== Proteins in human abdominal drain fluid on day 3 after gastrointestinal surgery without leakage [1-191 of 1149] ==

Fluid from surgically placed abdominal drains was sampled on the third day after gastrointestinal surgery. All samples came from patients who did not develop an anastomotic leak. The fluid was digested and analysed by data-independent acquisition mass spectrometry.

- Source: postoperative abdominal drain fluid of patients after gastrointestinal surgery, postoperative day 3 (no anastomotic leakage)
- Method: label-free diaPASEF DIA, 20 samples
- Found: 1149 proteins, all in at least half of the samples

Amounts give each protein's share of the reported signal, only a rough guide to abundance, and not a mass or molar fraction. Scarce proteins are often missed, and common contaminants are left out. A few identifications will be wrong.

{"gene": "ALB", "protein name": "Albumin", "share (%)": 5.7}
{"gene": "IGKC", "protein name": "Immunoglobulin kappa constant", "share (%)": 5.4}
{"gene": "IGHG1", "protein name": "Immunoglobulin heavy constant gamma 1", "share (%)": 4.1}
{"gene": "HPX", "protein name": "Hemopexin", "share (%)": 4}
{"gene": "SERPINA1", "protein name": "Alpha-1-antitrypsin", "share (%)": 3.9}
{"gene": "SERPINA3", "protein name": "Alpha-1-antichymotrypsin", "share (%)": 3.7}
{"gene": "TF", "protein name": "Serotransferrin", "share (%)": 3.6}
{"gene": "HP/HPR", "protein name": "Haptoglobin", "share (%)": 2.7}
{"gene": "HBB", "protein name": "Hemoglobin subunit beta", "share (%)": 2.3}
{"gene": "IGHG2", "protein name": "Immunoglobulin heavy constant gamma 2", "share (%)": 2.2}
{"gene": "FGB", "protein name": "Fibrinogen beta chain", "share (%)": 2}
{"gene": "IGHA1", "protein name": "Immunoglobulin heavy constant alpha 1", "share (%)": 1.6}
{"gene": "IGKV3-11", "protein name": "Immunoglobulin kappa variable 3-11", "share (%)": 1.6}
{"gene": "C3", "protein name": "Complement C3", "share (%)": 1.6}
{"gene": "IGLL5", "protein name": "Immunoglobulin lambda-like polypeptide 5", "share (%)": 1.2}
{"gene": "IGKV3-20", "protein name": "Immunoglobulin kappa variable 3-20", "share (%)": 1.2}
{"gene": "A2M", "protein name": "Alpha-2-macroglobulin", "share (%)": 1.2}
{"gene": "FGA", "protein name": "Fibrinogen alpha chain", "share (%)": 1.1}
{"gene": "IGHM", "protein name": "Immunoglobulin heavy constant mu", "share (%)": 1}
{"gene": "FGG", "protein name": "Fibrinogen gamma chain", "share (%)": 0.99}
{"gene": "KNG1", "protein name": "Kininogen-1", "share (%)": 0.99}
{"gene": "SERPING1", "protein name": "Plasma protease C1 inhibitor", "share (%)": 0.96}
{"gene": "IGKV4-1", "protein name": "Immunoglobulin kappa variable 4-1", "share (%)": 0.94}
{"gene": "VTN", "protein name": "Vitronectin", "share (%)": 0.9}
{"gene": "DEFA1/DEFA3", "protein name": "Neutrophil defensin 1", "share (%)": 0.89}
{"gene": "A1BG", "protein name": "Alpha-1B-glycoprotein", "share (%)": 0.87}
{"gene": "C4A/C4B", "protein name": "Complement C4-A", "share (%)": 0.8}
{"gene": "GC", "protein name": "Vitamin D-binding protein", "share (%)": 0.79}
{"gene": "IGLC3", "protein name": "Immunoglobulin lambda constant 3", "share (%)": 0.79}
{"gene": "ITIH2", "protein name": "Inter-alpha-trypsin inhibitor heavy chain H2", "share (%)": 0.68}
{"gene": "CP", "protein name": "Ceruloplasmin", "share (%)": 0.65}
{"gene": "SERPINC1", "protein name": "Antithrombin-III", "share (%)": 0.62}
{"gene": "ITIH4", "protein name": "Inter-alpha-trypsin inhibitor heavy chain H4", "share (%)": 0.61}
{"gene": "IGKV3D-20", "protein name": "Immunoglobulin kappa variable 3D-20", "share (%)": 0.6}
{"gene": "IGHG3", "protein name": "Immunoglobulin heavy constant gamma 3", "share (%)": 0.6}
{"gene": "CFB", "protein name": "Complement factor B", "share (%)": 0.6}
{"gene": "HBD", "protein name": "Hemoglobin subunit delta", "share (%)": 0.57}
{"gene": "ACTG2", "protein name": "Actin, gamma-enteric smooth muscle", "share (%)": 0.55}
{"gene": "CRP", "protein name": "C-reactive protein", "share (%)": 0.53}
{"gene": "C9", "protein name": "Complement component C9", "share (%)": 0.53}
{"gene": "APOA1", "protein name": "Apolipoprotein A-I", "share (%)": 0.53}
{"gene": "C4BPA", "protein name": "C4b-binding protein alpha chain", "share (%)": 0.52}
{"gene": "CFH", "protein name": "Complement factor H", "share (%)": 0.52}
{"gene": "AHSG", "protein name": "Alpha-2-HS-glycoprotein", "share (%)": 0.52}
{"gene": "IGHV3-74", "protein name": "Immunoglobulin heavy variable 3-74", "share (%)": 0.5}
{"gene": "IGHV4-39/IGHV4-34/IGHV4-38-2", "protein name": "Immunoglobulin heavy variable 4-39", "share (%)": 0.47}
{"gene": "ACTB/ACTG1", "protein name": "Actin, cytoplasmic 1", "share (%)": 0.46}
{"gene": "HRG", "protein name": "Histidine-rich glycoprotein", "share (%)": 0.46}
{"gene": "TTR", "protein name": "Transthyretin", "share (%)": 0.46}
{"gene": "AMBP", "protein name": "Protein AMBP", "share (%)": 0.44}
{"gene": "IGHG4", "protein name": "Immunoglobulin heavy constant gamma 4", "share (%)": 0.43}
{"gene": "AZGP1", "protein name": "Zinc-alpha-2-glycoprotein", "share (%)": 0.42}
{"gene": "IGHV3-23", "protein name": "Immunoglobulin heavy variable 3-23", "share (%)": 0.41}
{"gene": "SAA4", "protein name": "Serum amyloid A-4 protein", "share (%)": 0.41}
{"gene": "ORM1", "protein name": "Alpha-1-acid glycoprotein 1", "share (%)": 0.4}
{"gene": "PLG", "protein name": "Plasminogen", "share (%)": 0.4}
{"gene": "IGHV6-1", "protein name": "Immunoglobulin heavy variable 6-1", "share (%)": 0.4}
{"gene": "APOH", "protein name": "Beta-2-glycoprotein 1", "share (%)": 0.37}
{"gene": "S100A8", "protein name": "Protein S100-A8", "share (%)": 0.36}
{"gene": "H4C1", "protein name": "Histone H4", "share (%)": 0.36}
{"gene": "APOB", "protein name": "Apolipoprotein B-100", "share (%)": 0.35}
{"gene": "IGHA2", "protein name": "Immunoglobulin heavy constant alpha 2", "share (%)": 0.35}
{"gene": "HBA1", "protein name": "Hemoglobin subunit alpha", "share (%)": 0.34}
{"gene": "ITIH1", "protein name": "Inter-alpha-trypsin inhibitor heavy chain H1", "share (%)": 0.33}
{"gene": "SERPINA6", "protein name": "Corticosteroid-binding globulin", "share (%)": 0.31}
{"gene": "F2", "protein name": "Prothrombin", "share (%)": 0.3}
{"gene": "SERPIND1", "protein name": "Heparin cofactor 2", "share (%)": 0.29}
{"gene": "GAPDH", "protein name": "Glyceraldehyde-3-phosphate dehydrogenase", "share (%)": 0.28}
{"gene": "IGKV1-5", "protein name": "Immunoglobulin kappa variable 1-5", "share (%)": 0.28}
{"gene": "APOC1", "protein name": "Apolipoprotein C-I", "share (%)": 0.27}
{"gene": "GSN", "protein name": "Gelsolin", "share (%)": 0.27}
{"gene": "C1QC", "protein name": "Complement C1q subcomponent subunit C", "share (%)": 0.27}
{"gene": "F12", "protein name": "Coagulation factor XII", "share (%)": 0.27}
{"gene": "ORM2", "protein name": "Alpha-1-acid glycoprotein 2", "share (%)": 0.25}
{"gene": "AFM", "protein name": "Afamin", "share (%)": 0.24}
{"gene": "C4B", "protein name": "Complement C4-B", "share (%)": 0.23}
{"gene": "SERPINF2", "protein name": "Alpha-2-antiplasmin", "share (%)": 0.23}
{"gene": "JCHAIN", "protein name": "Immunoglobulin J chain", "share (%)": 0.22}
{"gene": "CD5L", "protein name": "CD5 antigen-like", "share (%)": 0.21}
{"gene": "IGHV2-70D", "protein name": "Immunoglobulin heavy variable 2-70D", "share (%)": 0.21}
{"gene": "IGKV2-24", "protein name": "Immunoglobulin kappa variable 2-24", "share (%)": 0.2}
{"gene": "PON1", "protein name": "Serum paraoxonase/arylesterase 1", "share (%)": 0.2}
{"gene": "IGHV3-7", "protein name": "Immunoglobulin heavy variable 3-7", "share (%)": 0.19}
{"gene": "POTEKP", "protein name": "Putative beta-actin-like protein 3", "share (%)": 0.19}
{"gene": "AGT", "protein name": "Angiotensinogen", "share (%)": 0.19}
{"gene": "CA1", "protein name": "Carbonic anhydrase 1", "share (%)": 0.19}
{"gene": "CLU", "protein name": "Clusterin", "share (%)": 0.18}
{"gene": "C1S", "protein name": "Complement C1s subcomponent", "share (%)": 0.17}
{"gene": "APOE", "protein name": "Apolipoprotein E", "share (%)": 0.17}
{"gene": "C5", "protein name": "Complement C5", "share (%)": 0.17}
{"gene": "S100A9", "protein name": "Protein S100-A9", "share (%)": 0.17}
{"gene": "APCS", "protein name": "Serum amyloid P-component", "share (%)": 0.17}
{"gene": "IGLV1-51", "protein name": "Immunoglobulin lambda variable 1-51", "share (%)": 0.17}
{"gene": "C1QB", "protein name": "Complement C1q subcomponent subunit B", "share (%)": 0.17}
{"gene": "APOA4", "protein name": "Apolipoprotein A-IV", "share (%)": 0.16}
{"gene": "IGLV7-46/IGLV7-43", "protein name": "Immunoglobulin lambda variable 7-46", "share (%)": 0.16}
{"gene": "IGHV3-64D", "protein name": "Immunoglobulin heavy variable 3-64D", "share (%)": 0.15}
{"gene": "C8A", "protein name": "Complement component C8 alpha chain", "share (%)": 0.15}
{"gene": "LYZ", "protein name": "Lysozyme C", "share (%)": 0.14}
{"gene": "IGHV1OR15-1", "protein name": "Immunoglobulin heavy variable 1/OR15-1 (non-functional)", "share (%)": 0.14}
{"gene": "LUM", "protein name": "Lumican", "share (%)": 0.14}
{"gene": "SERPINF1", "protein name": "Pigment epithelium-derived factor", "share (%)": 0.13}
{"gene": "IGHV3-49", "protein name": "Immunoglobulin heavy variable 3-49", "share (%)": 0.13}
{"gene": "CFI", "protein name": "Complement factor I", "share (%)": 0.13}
{"gene": "PLTP", "protein name": "Phospholipid transfer protein", "share (%)": 0.13}
{"gene": "LTF", "protein name": "Lactotransferrin", "share (%)": 0.12}
{"gene": "RBP4", "protein name": "Retinol-binding protein 4", "share (%)": 0.12}
{"gene": "A0A0G2JRQ6", "protein name": "Ig-like domain-containing protein", "share (%)": 0.12}
{"gene": "C1QA", "protein name": "Complement C1q subcomponent subunit A", "share (%)": 0.12}
{"gene": "APOD", "protein name": "Apolipoprotein D", "share (%)": 0.11}
{"gene": "C7", "protein name": "Complement component C7", "share (%)": 0.11}
{"gene": "PFN1", "protein name": "Profilin-1", "share (%)": 0.11}
{"gene": "SAA2", "protein name": "Serum amyloid A-2 protein", "share (%)": 0.11}
{"gene": "FN1", "protein name": "Fibronectin", "share (%)": 0.11}
{"gene": "SAA1/SAA2", "protein name": "Serum amyloid A-1 protein", "share (%)": 0.11}
{"gene": "C2", "protein name": "Complement C2", "share (%)": 0.11}
{"gene": "PRDX2", "protein name": "Peroxiredoxin-2", "share (%)": 0.11}
{"gene": "TIMP1", "protein name": "Metalloproteinase inhibitor 1", "share (%)": 0.1}
{"gene": "IGLL1", "protein name": "Immunoglobulin lambda-like polypeptide 1", "share (%)": 0.1}
{"gene": "IGLV1-44/IGLV1-47", "protein name": "Immunoglobulin lambda variable 1-44", "share (%)": 0.1}
{"gene": "PRTN3", "protein name": "Myeloblastin", "share (%)": 0.098}
{"gene": "APOL1", "protein name": "Apolipoprotein L1", "share (%)": 0.098}
{"gene": "LRG1", "protein name": "Leucine-rich alpha-2-glycoprotein", "share (%)": 0.098}
{"gene": "IGKV3D-15", "protein name": "Immunoglobulin kappa variable 3D-15", "share (%)": 0.096}
{"gene": "PGLYRP2", "protein name": "N-acetylmuramoyl-L-alanine amidase", "share (%)": 0.096}
{"gene": "H2AC21", "protein name": "Histone H2A type 2-B", "share (%)": 0.096}
{"gene": "FBLN1", "protein name": "Fibulin-1", "share (%)": 0.096}
{"gene": "LCN2", "protein name": "Neutrophil gelatinase-associated lipocalin", "share (%)": 0.093}
{"gene": "C8B", "protein name": "Complement component C8 beta chain", "share (%)": 0.089}
{"gene": "IGHV3-33", "protein name": "Immunoglobulin heavy variable 3-33", "share (%)": 0.089}
{"gene": "IGLV3-19", "protein name": "Immunoglobulin lambda variable 3-19", "share (%)": 0.087}
{"gene": "C6", "protein name": "Complement component C6", "share (%)": 0.087}
{"gene": "LBP", "protein name": "Lipopolysaccharide-binding protein", "share (%)": 0.086}
{"gene": "IGHV3OR16-12", "protein name": "Immunoglobulin heavy variable 3/OR16-12 (non-functional)", "share (%)": 0.085}
{"gene": "KLKB1", "protein name": "Plasma kallikrein", "share (%)": 0.084}
{"gene": "ELANE", "protein name": "Neutrophil elastase", "share (%)": 0.084}
{"gene": "ITIH3", "protein name": "Inter-alpha-trypsin inhibitor heavy chain H3", "share (%)": 0.081}
{"gene": "PKM", "protein name": "Pyruvate kinase PKM", "share (%)": 0.08}
{"gene": "FCN3", "protein name": "Ficolin-3", "share (%)": 0.08}
{"gene": "CPN2", "protein name": "Carboxypeptidase N subunit 2", "share (%)": 0.079}
{"gene": "IGHV5-51", "protein name": "Immunoglobulin heavy variable 5-51", "share (%)": 0.077}
{"gene": "PROS1", "protein name": "Vitamin K-dependent protein S", "share (%)": 0.075}
{"gene": "IGKV1D-33/IGKV1-33", "protein name": "Immunoglobulin kappa variable 1D-33", "share (%)": 0.074}
{"gene": "H2BC12/H2BC12L/H2BC5/…", "protein name": "Histone H2B type 1-K", "share (%)": 0.074}
{"gene": "IGLV8-61", "protein name": "Immunoglobulin lambda variable 8-61", "share (%)": 0.071}
{"gene": "C1R", "protein name": "Complement C1r subcomponent", "share (%)": 0.071}
{"gene": "EFEMP1", "protein name": "EGF-containing fibulin-like extracellular matrix protein 1", "share (%)": 0.071}
{"gene": "GPX3", "protein name": "Glutathione peroxidase 3", "share (%)": 0.07}
{"gene": "IGLV9-49", "protein name": "Immunoglobulin lambda variable 9-49", "share (%)": 0.069}
{"gene": "CA2", "protein name": "Carbonic anhydrase 2", "share (%)": 0.069}
{"gene": "SERPINA7", "protein name": "Thyroxine-binding globulin", "share (%)": 0.069}
{"gene": "IGHV3-38", "protein name": "Probable non-functional immunoglobulin heavy variable 3-38", "share (%)": 0.068}
{"gene": "CLEC3B", "protein name": "Tetranectin", "share (%)": 0.067}
{"gene": "SERPINA4", "protein name": "Kallistatin", "share (%)": 0.066}
{"gene": "CD14", "protein name": "Monocyte differentiation antigen CD14", "share (%)": 0.065}
{"gene": "HABP2", "protein name": "Factor VII-activating protease", "share (%)": 0.065}
{"gene": "CAT", "protein name": "Catalase", "share (%)": 0.065}
{"gene": "IGLV1-40", "protein name": "Immunoglobulin lambda variable 1-40", "share (%)": 0.063}
{"gene": "HPR", "protein name": "Haptoglobin-related protein", "share (%)": 0.062}
{"gene": "LCP1", "protein name": "Plastin-2", "share (%)": 0.062}
{"gene": "CST3", "protein name": "Cystatin-C", "share (%)": 0.062}
{"gene": "CPN1", "protein name": "Carboxypeptidase N catalytic chain", "share (%)": 0.061}
{"gene": "CAMP", "protein name": "Cathelicidin antimicrobial peptide", "share (%)": 0.06}
{"gene": "PPIA", "protein name": "Peptidyl-prolyl cis-trans isomerase A", "share (%)": 0.06}
{"gene": "ALDOA", "protein name": "Fructose-bisphosphate aldolase A", "share (%)": 0.059}
{"gene": "AZU1", "protein name": "Azurocidin", "share (%)": 0.058}
{"gene": "C8G", "protein name": "Complement component C8 gamma chain", "share (%)": 0.058}
{"gene": "LDHA", "protein name": "L-lactate dehydrogenase A chain", "share (%)": 0.058}
{"gene": "IGHV3-9", "protein name": "Immunoglobulin heavy variable 3-9", "share (%)": 0.058}
{"gene": "PON3", "protein name": "Serum paraoxonase/lactonase 3", "share (%)": 0.057}
{"gene": "COL1A1", "protein name": "Collagen alpha-1(I) chain", "share (%)": 0.057}
{"gene": "IGHV5-10-1", "protein name": "Immunoglobulin heavy variable 5-10-1", "share (%)": 0.056}
{"gene": "IGHV3-72", "protein name": "Immunoglobulin heavy variable 3-72", "share (%)": 0.056}
{"gene": "HBG2", "protein name": "Hemoglobin subunit gamma-2", "share (%)": 0.056}
{"gene": "ECM1", "protein name": "Extracellular matrix protein 1", "share (%)": 0.055}
{"gene": "CFHR1", "protein name": "Complement factor H-related protein 1", "share (%)": 0.055}
{"gene": "IGKV1-17", "protein name": "Immunoglobulin kappa variable 1-17", "share (%)": 0.054}
{"gene": "IGFALS", "protein name": "Insulin-like growth factor-binding protein complex acid labile subunit", "share (%)": 0.054}
{"gene": "MPO", "protein name": "Myeloperoxidase", "share (%)": 0.053}
{"gene": "CFD", "protein name": "Complement factor D", "share (%)": 0.05}
{"gene": "HBG1/HBG2", "protein name": "Hemoglobin subunit gamma-1", "share (%)": 0.05}
{"gene": "IGHV3-15", "protein name": "Immunoglobulin heavy variable 3-15", "share (%)": 0.049}
{"gene": "S100A6", "protein name": "Protein S100-A6", "share (%)": 0.049}
{"gene": "H1-4/H1-2", "protein name": "Histone H1.4", "share (%)": 0.049}
{"gene": "IGKV2-28/IGKV2D-28", "protein name": "Immunoglobulin kappa variable 2-28", "share (%)": 0.047}
{"gene": "ENO1", "protein name": "Alpha-enolase", "share (%)": 0.046}
{"gene": "SLC4A1", "protein name": "Band 3 anion transport protein", "share (%)": 0.046}
{"gene": "RUVBL2", "protein name": "RuvB-like 2", "share (%)": 0.046}
{"gene": "HSPA8", "protein name": "Heat shock cognate 71 kDa protein", "share (%)": 0.045}
{"gene": "SELENOP", "protein name": "Selenoprotein P", "share (%)": 0.045}
{"gene": "COL3A1", "protein name": "Collagen alpha-1(III) chain", "share (%)": 0.045}

Plasma proteins dominate, including acute-phase proteins such as haptoglobin, alpha-1-antichymotrypsin and C-reactive protein. Hemoglobin ranks lower than on the first postoperative days. Complement components and fibrinogen chains are prominent, as expected for a wound exudate.